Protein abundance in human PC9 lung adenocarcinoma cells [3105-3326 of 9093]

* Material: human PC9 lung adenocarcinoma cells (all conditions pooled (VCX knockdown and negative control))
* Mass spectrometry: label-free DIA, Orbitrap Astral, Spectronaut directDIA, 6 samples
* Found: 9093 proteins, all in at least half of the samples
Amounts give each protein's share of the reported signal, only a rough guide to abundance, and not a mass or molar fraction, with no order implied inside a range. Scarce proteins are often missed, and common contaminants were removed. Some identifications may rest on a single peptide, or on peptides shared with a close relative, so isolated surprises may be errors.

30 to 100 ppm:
gene or accession,name
10047102,probable ribosome biogenesis protein RLP24
10190704,"peroxisomal 2,4-dienoyl-CoA reductase"
10190746,retinol dehydrogenase 14
103472001,NADH dehydrogenase [ubiquinone] 1 alpha subcomplex subunit 7
11034825,methionine adenosyltransferase 2 subunit beta isoform 1
11067749,bromodomain-containing protein 3
112807221,polypeptide N-acetylgalactosaminyltransferase 12
11321634,CD2-associated protein
11527390,"DNA-directed RNA polymerases I, II, and III subunit RPABC2"
115334675,protein FAM105B
115511030,cyclic GMP-AMP synthase
115511032,ELAV-like protein 2 isoform a
115647981,glutamine and serine-rich protein 1
116268091,PHD finger protein 23
11641243,"peptide deformylase, mitochondrial precursor"
116812595,"3'(2'),5'-bisphosphate nucleotidase 1"
118402582,cell division cycle protein 20 homolog
118402596,cell division cycle protein 23 homolog
118421089,chromodomain-helicase-DNA-binding protein 2 isoform 1
119360348,tissue alpha-L-fucosidase precursor
122939161,protein-arginine deiminase type-3
124248539,"axin interactor, dorsalization-associated protein"
13128862,histone deacetylase 3
131888135,TOM1-like protein 2 isoform 3
13236553,nucleolar protein 12
132566684,scavenger receptor class B member 1 isoform 1
13376243,mini-chromosome maintenance complex-binding protein isoform 1
133922562,phosphoglucomutase-like protein 5
13435356,HCLS1-associated protein X-1 isoform a
13489112,phosphatidylserine decarboxylase proenzyme
13491174,MARCKS-related protein
13540555,phosphatidylserine synthase 2
14042927,MLN64 N-terminal domain homolog
14141195,stromal cell-derived factor 2 precursor
14149607,H(+)/Cl(-) exchange transporter 7 isoform a
142976686,striatin-3 isoform 1
145309302,cyclin-dependent kinase 13 isoform 1
145386566,zinc finger protein 148
145580631,sulfhydryl oxidase 2 precursor
14670268,negative elongation factor E
148233596,lipopolysaccharide-responsive and beige-like anchor protein isoform 2
148596961,stearoyl-CoA desaturase 5 isoform a
150010552,FK506-binding protein 15
15011974,rho guanine nucleotide exchange factor 2 isoform 3
151301053,RNA-binding protein 33
15150809,signal peptidase complex catalytic subunit SEC11C
153218487,KDEL motif-containing protein 2 precursor
153792694,baculoviral IAP repeat-containing protein 6
154759257,ATP-dependent RNA helicase DDX51
155722985,structural maintenance of chromosomes protein 5
155722990,kanadaptin
157384956,iron-sulfur protein NUBPL isoform 1 precursor
157388904,HEAT repeat-containing protein 2
157738627,kinesin-like protein KIF13A isoform c
157739930,tapasin-related protein precursor
160948599,integrator complex subunit 1
163792208,rho guanine nucleotide exchange factor 16
16753215,profilin-2 isoform a
167555110,kinesin-like protein KIFC1
168229156,NF-kappa-B-activating protein
168229252,asparagine synthetase [glutamine-hydrolyzing] isoform a
169646394,"39S ribosomal protein L55, mitochondrial isoform b"
170296790,trypsin-3 isoform 1 preproprotein
170763517,transforming acidic coiled-coil-containing protein 1 isoform 1
170784817,grainyhead-like protein 2 homolog
170932464,protein YIF1A
17738308,neuronal calcium sensor 1 isoform 1
183396804,regulation of nuclear pre-mRNA domain-containing protein 2
18426902,ATPase WRNIP1 isoform 1
188528641,SEC14 domain and spectrin repeat-containing protein 1
189458896,PMS1 protein homolog 1 isoform b
193082988,"tRNA modification GTPase GTPBP3, mitochondrial isoform IV"
195972903,zinc finger protein 385A isoform a
197116389,transmembrane protein 106B
197927284,nuclear factor 1 A-type isoform 1
198041734,kinesin light chain 2 isoform 1
19923493,pleckstrin homology domain-containing family A member 5 isoform 1
19923732,general transcription factor IIH subunit 3 isoform a
19923935,SAGA-associated factor 29 homolog
20070321,nicotinamide mononucleotide adenylyltransferase 1
20270253,activating signal cointegrator 1 complex subunit 2 isoform 1
20336330,bcl-2-like protein 12 isoform 1
209977080,REST corepressor 3 isoform a
212549553,interleukin enhancer-binding factor 3 isoform d
21361621,phosphoglucomutase-1 isoform 1
21450685,UDP-N-acetylglucosamine transferase subunit ALG14 homolog
21630277,E3 ubiquitin-protein ligase TRIM11
21687129,nudC domain-containing protein 2
21735415,major centromere autoantigen B
21735485,ATP synthase mitochondrial F1 complex assembly factor 2
21918872,lactation elevated protein 1
22035592,"39S ribosomal protein L35, mitochondrial isoform a"
22035653,apolipoprotein L2
22202624,maleylacetoacetate isomerase isoform 1
223718134,cyclin-dependent kinase 6
227430287,amiloride-sensitive sodium channel subunit alpha isoform 3
23065552,glutathione S-transferase Mu 3
24308115,interferon regulatory factor 2-binding protein 1
25092725,ribosomal RNA-processing protein 7 homolog A
255918192,serine/threonine-protein phosphatase 6 regulatory subunit 3 isoform 4
25777608,NLR family member X1 isoform 1
260436831,protein 4.1 isoform 1
27262638,sperm-associated antigen 1
27436920,C-Jun-amino-terminal kinase-interacting protein 4 isoform 3
27754773,protocadherin-1 isoform 2 precursor
27777632,sodium/hydrogen exchanger 1
281182727,"protein SCO2 homolog, mitochondrial precursor"
28144920,gamma-secretase subunit PEN-2
28558975,mediator of RNA polymerase II transcription subunit 17
28559039,mediator of RNA polymerase II transcription subunit 1
289547566,CUGBP Elav-like family member 1 isoform 4
29540566,armadillo repeat-containing X-linked protein 3
296010904,"branched-chain-amino-acid aminotransferase, cytosolic isoform 4"
297206811,claudin-7 isoform 1 precursor
300360496,acetyl-coenzyme A transporter 1
30410716,exocyst complex component 1 isoform 2
31083351,exocyst complex component 3
310923196,PPAN-P2RY11 protein isoform 2
312032467,liprin-beta-1 isoform 1
313747582,Golgi-specific brefeldin A-resistance guanine nucleotide exchange factor 1 isoform 2
314122220,anion exchange protein 2 isoform 1
31543831,tubulin gamma-1 chain
31742501,sorting nexin-27
32130526,CKLF-like MARVEL transmembrane domain-containing protein 3
321400107,protein CASP isoform d
32528306,replication factor C subunit 1 isoform 1
32698686,polypeptide N-acetylgalactosaminyltransferase 5
33188449,SRSF protein kinase 2 isoform a
33286446,opioid growth factor receptor
33359221,dyslexia-associated protein KIAA0319-like protein
33469941,DNA-directed RNA polymerase I subunit RPA2 isoform 1
33942072,protein canopy homolog 3 precursor
33946324,guanine nucleotide-binding protein G(i) subunit alpha-1 isoform 1
343478203,cytospin-B isoform 1
37588869,E3 ubiquitin-protein ligase RNF123
378744212,GTP-binding protein Rit1 isoform 3
38016957,rho-related GTP-binding protein RhoF precursor
38044112,CAP-Gly domain-containing linker protein 1 isoform b
38373690,COP9 signalosome complex subunit 4 isoform 1
38455391,ribonuclease H2 subunit A
385198079,protein ECT2 isoform a
38569394,elongator complex protein 1
38570142,MAGUK p55 subfamily member 5 isoform 1
387849314,proteasome assembly chaperone 1 isoform 3
38788319,guanine nucleotide-binding protein-like 1
38788353,ragulator complex protein LAMTOR5
395455090,pre-mRNA-splicing regulator WTAP isoform 1
40068059,corepressor interacting with RBPJ 1
40354216,homeobox protein SIX5
40804742,zinc finger CCCH domain-containing protein 14 isoform 1
409264581,zinc finger protein 598
410170098,uncharacterized protein LOC101060825
41327764,aflatoxin B1 aldehyde reductase member 2
42740897,cTAGE family member 5 isoform 1
44771211,mediator of RNA polymerase II transcription subunit 13-like
4502503,C4b-binding protein alpha chain precursor
4502847,cold-inducible RNA-binding protein
4502961,collagen alpha-1(VII) chain precursor
4503593,epidermal growth factor receptor substrate 15 isoform A
4504079,glycosylphosphatidylinositol anchor attachment 1 protein
4505225,CDK-activating kinase assembly factor MAT1 isoform 1
4506039,protein regulator of cytokinesis 1 isoform 1
4507491,thimet oligopeptidase
4507903,serine/threonine-protein kinase VRK1
45359846,ras GTPase-activating protein-binding protein 2 isoform b
4557395,carbonic anhydrase 2
4557481,canalicular multispecific organic anion transporter 1
4557537,developmentally-regulated GTP-binding protein 2
4557663,immunoglobulin-binding protein 1
45580696,ER membrane protein complex subunit 10 isoform 2 precursor
46370095,AP-3 complex subunit mu-1
47132622,S-methyl-5'-thioadenosine phosphorylase
4758440,glia maturation factor gamma
4885243,fos-related antigen 1
4885579,cell differentiation protein RCD1 homolog isoform 2
50083289,ethanolaminephosphotransferase 1
50428925,tubulin-folding cofactor B
51173711,actin-binding LIM protein 1 isoform a
53729339,"translation initiation factor IF-2, mitochondrial precursor"
53759103,importin-8 isoform 1
5453541,anterior gradient protein 2 homolog precursor
5453700,interferon regulatory factor 6 isoform 1
5453958,serine/threonine-protein phosphatase 5 isoform 1
54607124,putative RNA-binding protein 15B
54792146,tripartite motif-containing protein 47
55770836,saccharopine dehydrogenase-like oxidoreductase
56118223,choline/ethanolaminephosphotransferase 1
56243522,syntenin-1 isoform 1
56550043,sarcolemmal membrane-associated protein
56699403,calcium-binding mitochondrial carrier protein SCaMC-2 isoform b
5730085,dynein light chain Tctex-type 1
5803029,polyribonucleotide 5'-hydroxyl-kinase Clp1 isoform 1
5902052,prorelaxin H1 preproprotein
6041665,1-acyl-sn-glycerol-3-phosphate acyltransferase beta isoform a precursor
62548854,BAG family molecular chaperone regulator 5 isoform b
6274552,signal transducer and activator of transcription 1-alpha/beta isoform alpha
62868213,Golgi-associated PDZ and coiled-coil motif-containing protein isoform b
62955042,partitioning defective 6 homolog beta
62955833,protein DDI1 homolog 2
66348045,nuclear-interacting partner of ALK
66472920,dnaJ homolog subfamily C member 15
6679189,transmembrane emp24 domain-containing protein 3 precursor
67188443,CD276 antigen isoform a precursor
6912328,"N(G),N(G)-dimethylarginine dimethylaminohydrolase 1 isoform 1"
70608109,integrator complex subunit 8
7330335,chloride intracellular channel protein 4
73747829,DNA ligase 3 isoform alpha precursor
73747915,antigen peptide transporter 2 isoform 1
74136559,ERI1 exoribonuclease 3
7661532,RNA-binding protein NOB1
7661592,histone chaperone ASF1A
7705999,transmembrane protein 9 precursor
7706057,"39S ribosomal protein L27, mitochondrial"
7706351,"peptidyl-tRNA hydrolase 2, mitochondrial precursor"
7706353,charged multivesicular body protein 3 isoform 1
83977450,epithelial discoidin domain-containing receptor 1 isoform 2 precursor
84697026,CDC42 small effector protein 2
8922416,adaptin ear-binding coat-associated protein 2 isoform 1
8922498,pyridoxine-5'-phosphate oxidase
8923892,peroxisomal membrane protein 2
8923942,H/ACA ribonucleoprotein complex subunit 3
89276756,serine/threonine-protein kinase PRP4 homolog